**Os08g0430700 Os08g0430700 protein, Oryza sativa**

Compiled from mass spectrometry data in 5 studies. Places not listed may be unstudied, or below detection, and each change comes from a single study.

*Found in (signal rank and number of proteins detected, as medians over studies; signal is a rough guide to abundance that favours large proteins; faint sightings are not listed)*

  cultured cells	no. 1000 of 1900 (1 study)
  seed	no. 1900 of 6000 (1 study)
  leaf	no. 2200 of 7500 (3 studies, 2000 to 2800)
  shoot	no. 1900 of 4300 (1 study)
  shoot (Oryza sativa with Rhizoctonia solani)	no. 1900 of 4300 (1 study)